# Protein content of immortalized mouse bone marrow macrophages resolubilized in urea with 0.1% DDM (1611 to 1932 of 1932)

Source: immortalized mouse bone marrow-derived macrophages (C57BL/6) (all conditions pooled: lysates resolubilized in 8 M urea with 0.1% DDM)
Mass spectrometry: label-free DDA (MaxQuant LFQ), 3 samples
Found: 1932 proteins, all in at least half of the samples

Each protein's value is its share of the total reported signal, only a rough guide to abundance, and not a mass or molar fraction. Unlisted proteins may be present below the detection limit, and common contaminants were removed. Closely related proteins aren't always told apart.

Sumf2 (Inactive C-alpha-formylglycine-generating enzyme 2): 41 ppm; Rp2 (Protein XRP2): 41 ppm, found in 2 of 3; Efl1 (Elongation factor-like GTPase 1): 41 ppm; Ppat (Amidophosphoribosyltransferase): 41 ppm, found in 2 of 3; Alkbh3 (Alpha-ketoglutarate-dependent dioxygenase alkB homolog 3): 41 ppm; Rps6ka3 (Ribosomal protein S6 kinase alpha-3): 40 ppm; Pccb (Propionyl-CoA carboxylase beta chain, mitochondrial): 40 ppm; Mmgt1 (ER membrane protein complex subunit 5): 40 ppm; Klc1 (Kinesin light chain 1): 40 ppm, found in 2 of 3; Kif13b (Kinesin family member 13B): 40 ppm; Tmpo (Lamina-associated polypeptide 2, isoforms alpha/zeta): 40 ppm; Yipf6 (Protein YIPF6): 40 ppm, found in 2 of 3; Rela (Transcription factor p65): 40 ppm, found in 2 of 3; Cpne3 (Copine-3): 40 ppm; Lima1 (LIM domain and actin-binding protein 1): 40 ppm; Mrpl23 (Large ribosomal subunit protein uL23m): 40 ppm.
Plau (Urokinase-type plasminogen activator): 40 ppm; Eloa (Elongin-A): 40 ppm; Mrpl22 (Large ribosomal subunit protein uL22m): 40 ppm, found in 2 of 3; Cog1 (Conserved oligomeric Golgi complex subunit 1): 40 ppm, found in 2 of 3; Nipsnap2 (Protein NipSnap homolog 2): 39 ppm, found in 2 of 3; Rbm17 (Splicing factor 45): 39 ppm, found in 2 of 3; Gbe1 (1,4-alpha-glucan-branching enzyme): 39 ppm; Mrps15 (Small ribosomal subunit protein uS15m): 39 ppm; Dnajc3 (DnaJ homolog subfamily C member 3): 39 ppm, found in 2 of 3; Asah1 (Acid ceramidase): 39 ppm; Dstn (Destrin): 39 ppm, found in 2 of 3; Ndufs7 (NADH dehydrogenase [ubiquinone] iron-sulfur protein 7, mitochondrial): 39 ppm; Ifi35 (Interferon-induced 35 kDa protein homolog): 39 ppm; Gmds (GDP-mannose 4,6 dehydratase): 39 ppm; Ech1 (Delta(3,5)-Delta(2,4)-dienoyl-CoA isomerase, mitochondrial): 39 ppm; Iah1 (Isoamyl acetate-hydrolyzing esterase 1 homolog): 39 ppm, found in 2 of 3.
Tfe3 (Transcription factor E3): 39 ppm; Stk38 (Serine/threonine-protein kinase 38): 39 ppm; Acap2 (Arf-GAP with coiled-coil, ANK repeat and PH domain-containing protein 2): 38 ppm; Sh3bp1 (SH3 domain-binding protein 1): 38 ppm, found in 2 of 3; Glb1 (Beta-galactosidase): 38 ppm; Map4k4 (Mitogen-activated protein kinase kinase kinase kinase 4): 38 ppm; Rps19bp1 (Active regulator of SIRT1): 38 ppm, found in 2 of 3; Prkar2a (cAMP-dependent protein kinase type II-alpha regulatory subunit): 38 ppm; Tap2 (Antigen peptide transporter 2): 38 ppm; Spcs3 (Signal peptidase complex subunit 3): 38 ppm, found in 2 of 3; Oasl2 (2'-5'-oligoadenylate synthase-like protein 2): 38 ppm; Lta4h (Leukotriene A-4 hydrolase): 38 ppm; Psmb7 (Proteasome subunit beta type-7): 38 ppm; Add1 (Alpha-adducin): 38 ppm; Hnrnpul1 (Heterogeneous nuclear ribonucleoprotein U-like protein 1): 38 ppm; Cdkn2aip (CDKN2A-interacting protein): 38 ppm, found in 2 of 3.
Mrpl12 (Large ribosomal subunit protein bL12m): 38 ppm, found in 2 of 3; Cstb (Cystatin-B): 37 ppm, found in 2 of 3; Hgs (Hepatocyte growth factor-regulated tyrosine kinase substrate): 37 ppm, found in 2 of 3; Cdkn1a (Cyclin-dependent kinase inhibitor 1): 37 ppm, found in 2 of 3; Nmral1 (NmrA-like family domain-containing protein 1): 37 ppm; Rpe (Ribulose-phosphate 3-epimerase): 37 ppm; Glipr2 (Golgi-associated plant pathogenesis-related protein 1): 37 ppm; Ube2o ((E3-independent) E2 ubiquitin-conjugating enzyme UBE2O): 37 ppm, found in 2 of 3; Tiprl (TIP41-like protein): 37 ppm; Slc7a5 (Large neutral amino acids transporter small subunit 1): 37 ppm, found in 2 of 3; Sp3 (Transcription factor Sp3): 36 ppm; Rrm1 (Ribonucleoside-diphosphate reductase large subunit): 36 ppm; Ugt1a7/Ugt1a9/Ugt1a6/… (UDP-glucuronosyltransferase 1A7): 36 ppm, found in 2 of 3; Tdrd3 (Tudor domain-containing protein 3): 36 ppm, found in 2 of 3; Cstf1 (Cleavage stimulation factor subunit 1): 36 ppm; Naga (Alpha-N-acetylgalactosaminidase): 36 ppm.
Mlec (Malectin): 36 ppm, found in 2 of 3; Rasa1 (RAS p21 protein activator 1): 36 ppm; Galnt2 (Polypeptide N-acetylgalactosaminyltransferase 2): 35 ppm, found in 2 of 3; Trmu (Mitochondrial tRNA-specific 2-thiouridylase 1): 35 ppm, found in 2 of 3; Cryl1 (Lambda-crystallin homolog): 35 ppm; Git1 (ARF GTPase-activating protein GIT1): 35 ppm, found in 2 of 3; Mogs (Mannosyl-oligosaccharide glucosidase): 35 ppm; Dnajc8 (DnaJ homolog subfamily C member 8): 35 ppm, found in 2 of 3; Rplp2 (Large ribosomal subunit protein P2): 35 ppm; Frmd4a (FERM domain-containing protein 4A): 35 ppm, found in 2 of 3; Hnrnpr (Heterogeneous nuclear ribonucleoprotein R): 35 ppm, found in 2 of 3; Tlr2 (Toll-like receptor 2): 34 ppm, found in 2 of 3; Mrpl38 (Large ribosomal subunit protein mL38): 34 ppm, found in 2 of 3; U2af1/U2af1l4 (Splicing factor U2AF 35 kDa subunit): 34 ppm, found in 2 of 3; Dpp7 (Dipeptidyl peptidase 2): 34 ppm, found in 2 of 3; Pfkm (ATP-dependent 6-phosphofructokinase, muscle type): 34 ppm, found in 2 of 3.
Atad1 (Outer mitochondrial transmembrane helix translocase): 34 ppm, found in 2 of 3; Aldh1l2 (Mitochondrial 10-formyltetrahydrofolate dehydrogenase): 34 ppm; Mink1 (Misshapen-like kinase 1): 34 ppm; Mrto4 (mRNA turnover protein 4 homolog): 34 ppm; Nrp2 (Neuropilin-2): 34 ppm, found in 2 of 3; Ipo5 (Importin-5): 34 ppm, found in 2 of 3; Wdr13 (WD repeat-containing protein 13): 34 ppm; Ly86 (Lymphocyte antigen 86): 34 ppm, found in 2 of 3; Echdc3 (Enoyl-CoA hydratase domain-containing protein 3, mitochondrial): 34 ppm; Ddx51 (ATP-dependent RNA helicase DDX51): 33 ppm; Pals2/Mpp2 (Protein PALS2): 33 ppm; Rfc3 (Replication factor C subunit 3): 33 ppm, found in 2 of 3; Frmd8 (FERM domain-containing protein 8): 33 ppm, found in 2 of 3; Cmtr1 (Cap-specific mRNA (nucleoside-2'-O-)-methyltransferase 1): 33 ppm; Ptgr2 (Prostaglandin reductase 2): 33 ppm; Rrm2 (Ribonucleoside-diphosphate reductase subunit M2): 33 ppm, found in 2 of 3.
Igsf6 (Immunoglobulin superfamily member 6): 33 ppm, found in 2 of 3; Ppp1r21 (Protein phosphatase 1 regulatory subunit 21): 33 ppm; Bckdha (2-oxoisovalerate dehydrogenase subunit alpha, mitochondrial): 33 ppm, found in 2 of 3; Gm58354 (Solute carrier family 35 member A4): 33 ppm, found in 2 of 3; Mrpl40 (Large ribosomal subunit protein mL40): 33 ppm, found in 2 of 3; Rock1 (Rho-associated protein kinase 1): 33 ppm; Cse1l (Exportin-2): 33 ppm, found in 2 of 3; Ndufaf2 (NADH dehydrogenase [ubiquinone] 1 alpha subcomplex assembly factor 2): 33 ppm; Rab4b (Ras-related protein Rab-4B): 32 ppm; Nptn (Neuroplastin): 32 ppm, found in 2 of 3; Api5 (Apoptosis inhibitor 5): 32 ppm, found in 2 of 3; Pon3 (Serum paraoxonase/lactonase 3): 32 ppm; Tsn (Translin): 32 ppm, found in 2 of 3; Usp8 (Ubiquitin carboxyl-terminal hydrolase 8): 32 ppm; Chchd6 (MICOS complex subunit Mic25): 32 ppm, found in 2 of 3; Naxd (ATP-dependent (S)-NAD(P)H-hydrate dehydratase): 32 ppm.
Mtrex (Exosome RNA helicase MTR4): 32 ppm, found in 2 of 3; Timm44 (Mitochondrial import inner membrane translocase subunit TIM44): 31 ppm; Dnaja3 (DnaJ homolog subfamily A member 3, mitochondrial): 31 ppm, found in 2 of 3; Ppp2r5d (Serine/threonine-protein phosphatase 2A 56 kDa regulatory subunit): 31 ppm, found in 2 of 3; Aimp2 (Aminoacyl tRNA synthase complex-interacting multifunctional protein 2): 31 ppm, found in 2 of 3; Nubp2 (Cytosolic Fe-S cluster assembly factor NUBP2): 31 ppm; Atp6ap1 (V-type proton ATPase subunit S1): 31 ppm, found in 2 of 3; Wdr26 (WD repeat-containing protein 26): 31 ppm; Ntpcr (Cancer-related nucleoside-triphosphatase homolog): 31 ppm; Rabggta (Geranylgeranyl transferase type-2 subunit alpha): 31 ppm, found in 2 of 3; Rae1 (mRNA export factor): 31 ppm; Msh2 (DNA mismatch repair protein Msh2): 31 ppm, found in 2 of 3; Agk (Acylglycerol kinase, mitochondrial): 31 ppm; Cdk18 (Cyclin-dependent kinase 18): 30 ppm; Psmd14 (26S proteasome non-ATPase regulatory subunit 14): 30 ppm, found in 2 of 3; Drg2 (Developmentally-regulated GTP-binding protein 2): 30 ppm.
Gys1 (Glycogen [starch] synthase, muscle): 30 ppm; Stxbp5 (Syntaxin-binding protein 5): 30 ppm, found in 2 of 3; Rabep2 (Rab GTPase-binding effector protein 2): 30 ppm, found in 2 of 3; Slc25a4 (ADP/ATP translocase 1): 30 ppm, found in 2 of 3; Pacs1 (Phosphofurin acidic cluster sorting protein 1): 30 ppm, found in 2 of 3; Dtd2 (D-aminoacyl-tRNA deacylase 2): 30 ppm, found in 2 of 3; Smarcd2/Smarcd3/Smarcd1 (SWI/SNF-related matrix-associated actin-dependent regulator of chromatin subfamily D member 2): 30 ppm; Rap1gds1 (Rap1 GTPase-GDP dissociation stimulator 1): 30 ppm, found in 2 of 3; Psmg3 (Proteasome assembly chaperone 3): 30 ppm, found in 2 of 3; Washc2 (WASH complex subunit 2): 30 ppm, found in 2 of 3; Card9 (Caspase recruitment domain-containing protein 9): 30 ppm; Ndc1 (Nucleoporin NDC1): 29 ppm; Stt3a (Dolichyl-diphosphooligosaccharide--protein glycosyltransferase subunit STT3A): 29 ppm; Arpp19/Ensa (cAMP-regulated phosphoprotein 19): 29 ppm, found in 2 of 3; Sgta (Small glutamine-rich tetratricopeptide repeat-containing protein alpha): 29 ppm; Znf326 (DBIRD complex subunit ZNF326): 29 ppm, found in 2 of 3.
Sptlc2 (Serine palmitoyltransferase 2): 29 ppm; Akt1s1 (Proline-rich AKT1 substrate 1): 29 ppm; Ecpas (Proteasome adapter and scaffold protein ECM29): 29 ppm; Ap1g1 (AP-1 complex subunit gamma-1): 29 ppm, found in 2 of 3; Trpv2 (Transient receptor potential cation channel subfamily V member 2): 29 ppm, found in 2 of 3; Clybl (Citramalyl-CoA lyase, mitochondrial): 29 ppm, found in 2 of 3; Srp19 (Signal recognition particle 19 kDa protein): 28 ppm, found in 2 of 3; Aatf (Protein AATF): 28 ppm, found in 2 of 3; Ppp6c (Serine/threonine-protein phosphatase 6 catalytic subunit): 28 ppm, found in 2 of 3; Isg15 (Ubiquitin-like protein ISG15): 28 ppm, found in 2 of 3; Aarsd1 (Alanyl-tRNA editing protein Aarsd1): 28 ppm, found in 2 of 3; Snrpa1 (U2 small nuclear ribonucleoprotein A'): 28 ppm, found in 2 of 3; Gfm2 (Ribosome-releasing factor 2, mitochondrial): 28 ppm; Usp9x (Ubiquitin carboxyl-terminal hydrolase 9X): 28 ppm, found in 2 of 3; Cdc73 (Parafibromin): 28 ppm, found in 2 of 3; Elp3 (Elongator complex protein 3): 28 ppm, found in 2 of 3.
Pla2g4a (Cytosolic phospholipase A2): 28 ppm, found in 2 of 3; Ppif (Peptidyl-prolyl cis-trans isomerase F, mitochondrial): 28 ppm, found in 2 of 3; Eri1 (3'-5' exoribonuclease 1): 28 ppm, found in 2 of 3; Cherp (Calcium homeostasis endoplasmic reticulum protein): 27 ppm, found in 2 of 3; Ly9 (T-lymphocyte surface antigen Ly-9): 27 ppm; Agpat5 (1-acyl-sn-glycerol-3-phosphate acyltransferase epsilon): 27 ppm, found in 2 of 3; Zc3h14 (Zinc finger CCCH domain-containing protein 14): 27 ppm, found in 2 of 3; Gnai3 (Guanine nucleotide-binding protein G(i) subunit alpha-3): 27 ppm, found in 2 of 3; Pacsin2 (Protein kinase C and casein kinase substrate in neurons protein 2): 27 ppm, found in 2 of 3; Hdhd2 (Haloacid dehalogenase-like hydrolase domain-containing protein 2): 27 ppm; Smarcc2 (SWI/SNF complex subunit SMARCC2): 27 ppm; Abr (Active breakpoint cluster region-related protein): 27 ppm, found in 2 of 3; Gosr1 (Golgi SNAP receptor complex member 1): 27 ppm, found in 2 of 3; Pspc1 (Paraspeckle component 1): 27 ppm, found in 2 of 3; Dglucy (D-glutamate cyclase, mitochondrial): 27 ppm; Hnrnpll (Heterogeneous nuclear ribonucleoprotein L-like): 26 ppm, found in 2 of 3.
Rpp25l (Ribonuclease P protein subunit p25-like protein): 26 ppm, found in 2 of 3; Kif3b (Kinesin-like protein KIF3B): 26 ppm, found in 2 of 3; Fmr1 (Fragile X messenger ribonucleoprotein 1): 26 ppm, found in 2 of 3; Dtx3l (E3 ubiquitin-protein ligase DTX3L): 26 ppm, found in 2 of 3; Lig1 (DNA ligase 1): 26 ppm, found in 2 of 3; Tbc1d5 (TBC1 domain family member 5): 26 ppm, found in 2 of 3; Mrpl55 (Large ribosomal subunit protein mL55): 25 ppm; Slc12a7 (Solute carrier family 12 member 7): 25 ppm; Prpf4 (U4/U6 small nuclear ribonucleoprotein Prp4): 25 ppm, found in 2 of 3; Adpgk (ADP-dependent glucokinase): 25 ppm; Ftsj3 (pre-rRNA 2'-O-ribose RNA methyltransferase FTSJ3): 25 ppm; Casp3 (Caspase-3): 25 ppm, found in 2 of 3; Asap1 (Arf-GAP with SH3 domain, ANK repeat and PH domain-containing protein 1): 25 ppm, found in 2 of 3; Gigyf2 (GRB10-interacting GYF protein 2): 25 ppm; Nemf (Ribosome quality control complex subunit NEMF): 25 ppm, found in 2 of 3; Hnrnph1 (Heterogeneous nuclear ribonucleoprotein H): 25 ppm, found in 2 of 3.
Tut4 (Terminal uridylyltransferase 4): 25 ppm, found in 2 of 3; Eif3m (Eukaryotic translation initiation factor 3 subunit M): 24 ppm, found in 2 of 3; Chaf1b (Chromatin assembly factor 1 subunit B): 24 ppm, found in 2 of 3; Phf2 (Lysine-specific demethylase PHF2): 24 ppm, found in 2 of 3; Selenbp1/Selenbp2 (Methanethiol oxidase): 24 ppm; Gfer (FAD-linked sulfhydryl oxidase ALR): 24 ppm, found in 2 of 3; Dnm1l (Dynamin-1-like protein): 24 ppm; Myo9b (Unconventional myosin-IXb): 24 ppm, found in 2 of 3; Cpsf2 (Cleavage and polyadenylation specificity factor subunit 2): 24 ppm, found in 2 of 3; Nup205 (Nucleoporin 205): 24 ppm, found in 2 of 3; Pds5a (Sister chromatid cohesion protein PDS5 homolog A): 24 ppm, found in 2 of 3; Adam8 (Disintegrin and metalloproteinase domain-containing protein 8): 24 ppm, found in 2 of 3; Mccc2 (Methylcrotonoyl-CoA carboxylase beta chain, mitochondrial): 23 ppm, found in 2 of 3; Mtss1 (Protein MTSS 1): 23 ppm, found in 2 of 3; Kcnab2 (Voltage-gated potassium channel subunit beta-2): 23 ppm, found in 2 of 3; Snx18 (Sorting nexin-18): 23 ppm, found in 2 of 3.
Gcsh (Glycine cleavage system H protein, mitochondrial): 23 ppm; Hibadh (3-hydroxyisobutyrate dehydrogenase, mitochondrial): 23 ppm, found in 2 of 3; Sfr1 (Swi5-dependent recombination DNA repair protein 1 homolog): 23 ppm; Yy1/Zfp42/Yy2 (Transcriptional repressor protein YY1): 23 ppm, found in 2 of 3; Ilkap (Integrin-linked kinase-associated serine/threonine phosphatase 2C): 23 ppm, found in 2 of 3; Alad (Delta-aminolevulinic acid dehydratase): 23 ppm, found in 2 of 3; Igsf8 (Immunoglobulin superfamily member 8): 23 ppm; Emc2 (ER membrane protein complex subunit 2): 23 ppm, found in 2 of 3; Rnf20 (E3 ubiquitin-protein ligase BRE1A): 23 ppm, found in 2 of 3; Speg (Striated muscle-specific serine/threonine-protein kinase): 23 ppm, found in 2 of 3; Dctn3 (Dynactin subunit 3): 22 ppm, found in 2 of 3; Dbt (Lipoamide acyltransferase component of branched-chain alpha-keto acid dehydrogenase complex, mitochondrial): 22 ppm, found in 2 of 3; Polr2b (DNA-directed RNA polymerase II subunit RPB2): 22 ppm; Sptbn1 (Spectrin beta chain, non-erythrocytic 1): 22 ppm, found in 2 of 3; Eml2 (Echinoderm microtubule-associated protein-like 2): 22 ppm, found in 2 of 3; Smarca4 (SWI/SNF-related matrix-associated actin-dependent regulator of chromatin subfamily A member 4): 22 ppm, found in 2 of 3.
Rpp30 (Ribonuclease P protein subunit p30): 22 ppm; Ago2 (Protein argonaute-2): 22 ppm, found in 2 of 3; Lyar (Cell growth-regulating nucleolar protein): 22 ppm, found in 2 of 3; Mrps26 (Small ribosomal subunit protein mS26): 22 ppm, found in 2 of 3; Tomm40 (Mitochondrial import receptor subunit TOM40 homolog): 21 ppm; Morf4l2 (Mortality factor 4-like protein 2): 21 ppm, found in 2 of 3; Dera (Deoxyribose-phosphate aldolase): 21 ppm, found in 2 of 3; Xdh (Xanthine dehydrogenase/oxidase): 21 ppm, found in 2 of 3; Cops4 (COP9 signalosome complex subunit 4): 21 ppm, found in 2 of 3; Sephs2 (Selenide, water dikinase 2): 21 ppm; Ccar1 (Cell division cycle and apoptosis regulator protein 1): 21 ppm, found in 2 of 3; Eps15 (Epidermal growth factor receptor substrate 15): 20 ppm, found in 2 of 3; Supv3l1 (ATP-dependent RNA helicase SUPV3L1, mitochondrial): 20 ppm, found in 2 of 3; Utp14a (U3 small nucleolar RNA-associated protein 14 homolog A): 20 ppm, found in 2 of 3; Nfkb1 (Nuclear factor NF-kappa-B p105 subunit): 20 ppm, found in 2 of 3; Tubg1/Tubg2 (Tubulin gamma-1 chain): 20 ppm, found in 2 of 3.
Dctn4 (Dynactin subunit 4): 20 ppm; Wdfy2 (WD repeat and FYVE domain-containing protein 2): 20 ppm, found in 2 of 3; Abcb1b/Abcb1a (ATP-dependent translocase ABCB1): 20 ppm, found in 2 of 3; Exosc4 (Exosome complex component RRP41): 20 ppm; B4galt1 (Beta-1,4-galactosyltransferase 1): 19 ppm; Exosc2 (Exosome complex component RRP4): 19 ppm, found in 2 of 3; Arid1a (AT-rich interactive domain-containing protein 1A): 19 ppm, found in 2 of 3; Btk (Tyrosine-protein kinase BTK): 19 ppm, found in 2 of 3; Ankrd17 (Ankyrin repeat domain-containing protein 17): 19 ppm, found in 2 of 3; Usp15 (Ubiquitin carboxyl-terminal hydrolase 15): 19 ppm; Metap1d (Methionine aminopeptidase 1D, mitochondrial): 19 ppm; Cyb5r1 (NADH-cytochrome b5 reductase 1): 19 ppm, found in 2 of 3; Mrpl41 (Large ribosomal subunit protein mL41): 19 ppm, found in 2 of 3; Mef2a (Myocyte-specific enhancer factor 2A): 19 ppm, found in 2 of 3; Ptpn7 (Tyrosine-protein phosphatase non-receptor type 7): 19 ppm, found in 2 of 3; Tollip (Toll-interacting protein): 19 ppm, found in 2 of 3.
Nde1 (Nuclear distribution protein nudE homolog 1): 18 ppm; Acsl1 (Long-chain-fatty-acid--CoA ligase 1): 18 ppm; Inf2 (Inverted formin-2): 18 ppm, found in 2 of 3; Eps8 (Epidermal growth factor receptor kinase substrate 8): 18 ppm, found in 2 of 3; Vps37c (Vacuolar protein sorting-associated protein 37C): 18 ppm, found in 2 of 3; Hspa4l (Heat shock 70 kDa protein 4L): 18 ppm, found in 2 of 3; Mre11 (Double-strand break repair protein MRE11): 18 ppm; Pop1 (Processing of 1, ribonuclease P/MRP family, (S. cerevisiae)): 17 ppm, found in 2 of 3; Mtor (Serine/threonine-protein kinase mTOR): 17 ppm, found in 2 of 3; Nt5c3b (7-methylguanosine phosphate-specific 5'-nucleotidase): 17 ppm; Smarcc1 (SWI/SNF complex subunit SMARCC1): 16 ppm, found in 2 of 3; Babam2 (BRISC and BRCA1-A complex member 2): 16 ppm, found in 2 of 3; Mical1 ([F-actin]-monooxygenase MICAL1): 16 ppm, found in 2 of 3; Ube3a (Ubiquitin-protein ligase E3A): 16 ppm, found in 2 of 3; Plod1 (Procollagen-lysine,2-oxoglutarate 5-dioxygenase 1): 16 ppm, found in 2 of 3; Thtpa (Thiamine-triphosphatase): 16 ppm, found in 2 of 3.
Pyhin1/Ifi214 (Pyrin and HIN domain-containing protein 1): 16 ppm, found in 2 of 3; Trip10 (Cdc42-interacting protein 4): 16 ppm, found in 2 of 3; Irak4 (Interleukin-1 receptor-associated kinase 4): 16 ppm, found in 2 of 3; Eif4e2 (Eukaryotic translation initiation factor 4E type 2): 16 ppm, found in 2 of 3; Tsen34 (tRNA-splicing endonuclease subunit Sen34): 16 ppm, found in 2 of 3; Tbl2 (Transducin beta-like protein 2): 16 ppm, found in 2 of 3; Rpa1 (Replication protein A 70 kDa DNA-binding subunit): 16 ppm, found in 2 of 3; Gss (Glutathione synthetase): 15 ppm, found in 2 of 3; Exosc10 (Exosome complex component 10): 15 ppm, found in 2 of 3; Bud31 (Protein BUD31 homolog): 15 ppm, found in 2 of 3; Trappc8 (Trafficking protein particle complex 8): 15 ppm, found in 2 of 3; Mettl13 (eEF1A lysine and N-terminal methyltransferase): 15 ppm, found in 2 of 3; Vwa8 (von Willebrand factor A domain-containing protein 8): 15 ppm, found in 2 of 3; Clasp2 (CLIP-associating protein 2): 15 ppm, found in 2 of 3; Pofut1 (GDP-fucose protein O-fucosyltransferase 1): 15 ppm, found in 2 of 3; Usp4 (Ubiquitin carboxyl-terminal hydrolase 4): 15 ppm, found in 2 of 3.
Spout1 (28S rRNA (uridine-N(3))-methyltransferase): 15 ppm, found in 2 of 3; Mtif3 (Translation initiation factor IF-3, mitochondrial): 15 ppm, found in 2 of 3; Gopc (Golgi-associated PDZ and coiled-coil motif-containing protein): 14 ppm, found in 2 of 3; Pter (N-acetyltaurine hydrolase): 14 ppm, found in 2 of 3; Mtfr1l (Mitochondrial fission regulator 1-like): 14 ppm, found in 2 of 3; Mrpl1 (Large ribosomal subunit protein uL1m): 14 ppm, found in 2 of 3; Scamp1 (Secretory carrier-associated membrane protein 1): 14 ppm, found in 2 of 3; Nle1 (Notchless protein homolog 1): 14 ppm; Setd3 (Actin-histidine N-methyltransferase): 14 ppm, found in 2 of 3; Acaca (Acetyl-CoA carboxylase 1): 14 ppm, found in 2 of 3; Tsc22d4 (TSC22 domain family protein 4): 14 ppm; Uhrf1 (E3 ubiquitin-protein ligase UHRF1): 13 ppm, found in 2 of 3; Hide1 (Protein HIDE1): 13 ppm, found in 2 of 3; Dnajc10 (DnaJ homolog subfamily C member 10): 13 ppm, found in 2 of 3; Timm29 (Mitochondrial import inner membrane translocase subunit Tim29): 13 ppm, found in 2 of 3; Commd6 (COMM domain-containing protein 6): 12 ppm, found in 2 of 3.
Derl2 (Derlin-2): 12 ppm, found in 2 of 3; Scamp2 (Secretory carrier-associated membrane protein 2): 12 ppm; Acp6 (Lysophosphatidic acid phosphatase type 6): 12 ppm, found in 2 of 3; Rpf2 (Ribosome production factor 2 homolog): 12 ppm, found in 2 of 3; Syk (Tyrosine-protein kinase SYK): 11 ppm, found in 2 of 3; Ciao3 (Cytosolic iron-sulfur assembly component 3): 11 ppm, found in 2 of 3; Lrrc8c (Volume-regulated anion channel subunit LRRC8C): 11 ppm, found in 2 of 3; Max (Protein max): 11 ppm, found in 2 of 3; Mvb12a (Multivesicular body subunit 12A): 10 ppm, found in 2 of 3; Fech (Ferrochelatase, mitochondrial): 9.6 ppm, found in 2 of 3; Washc3 (WASH complex subunit 3): 9.2 ppm, found in 2 of 3; Skic2 (Superkiller complex protein 2): 8.9 ppm, found in 2 of 3; Slc2a6 (Solute carrier family 2, facilitated glucose transporter member 6): 8.8 ppm, found in 2 of 3; Polr2a (DNA-directed RNA polymerase II subunit RPB1): 6.8 ppm, found in 2 of 3; Kti12 (Protein KTI12 homolog): 6.5 ppm, found in 2 of 3; Acox1 (Peroxisomal acyl-coenzyme A oxidase 1): 5.9 ppm, found in 2 of 3.
Ifit1 (Antiviral innate immune response effector IFIT1): 5.4 ppm, found in 2 of 3; Trim47 (E3 ubiquitin-protein ligase TRIM47): 2.4 ppm, found in 2 of 3.